## M0YIA7 Isocitrate dehydrogenase, Hordeum vulgare

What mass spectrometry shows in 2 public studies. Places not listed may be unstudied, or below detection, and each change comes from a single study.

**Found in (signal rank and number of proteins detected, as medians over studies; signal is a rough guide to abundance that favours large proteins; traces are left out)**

• root | rank 99 of 1900 (1 study)
• shoot | rank 100 of 1800 (1 study)
• root tip | rank 280 of 3900 (1 study)

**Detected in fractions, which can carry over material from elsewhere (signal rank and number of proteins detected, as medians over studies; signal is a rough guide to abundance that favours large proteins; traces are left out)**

• root tip, chromosome-depleted fraction | rank 120 of 4200 (1 study)
• root tip, chromosomes | rank 160 of 3400 (1 study)